## GYF domain-containing protein (At1g24300) in Arabidopsis thaliana [AT1G24300]

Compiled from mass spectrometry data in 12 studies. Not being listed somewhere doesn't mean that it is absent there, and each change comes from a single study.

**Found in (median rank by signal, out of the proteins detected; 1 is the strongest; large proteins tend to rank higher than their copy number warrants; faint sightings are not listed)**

  seedling [rank 2800 of 5800 (5 studies, 970 to 4100)]
  whole plant [rank 3800 of 7500 (2 studies, 2400 to 5300)]
  seed [rank 5100 of 7800 (1 study)]

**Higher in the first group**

  pNHP1 line vs wild type, in leaves of 28-day-old Arabidopsis thaliana plants: 1.6-fold (n=3)
  pNHP2 line vs wild type, in leaves of 28-day-old Arabidopsis thaliana plants: 1.7-fold (n=3)
  72 h white light vs 0 h (etiolated), in whole seedlings of Arabidopsis thaliana Col-0 grown 3 days in the dark: 1.5-fold (n=3)

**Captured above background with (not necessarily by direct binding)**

  BIN2-YFP-TurboID vs YFP-YFP-TurboID proximity labeling, in transgenic Arabidopsis thaliana seedlings expressing TurboID fusions, grown 16 days on 14N or 15N medium: 24-fold (n=2)
  PNET1-TurboID pull-down vs wild type, in streptavidin pull-downs of biotinylated proteins from 4-day-old Arabidopsis thaliana seedlings: quantified only in PNET1-TurboID (n=2)
  RGA-TurboID pull-down vs GFP-TurboID control, in streptavidin pull-downs from Arabidopsis thaliana seedlings expressing RGA-TurboID vs streptavidin pull-downs from Arabidopsis thaliana seedlings expressing GFP-TurboID: 2.7-fold (n=3)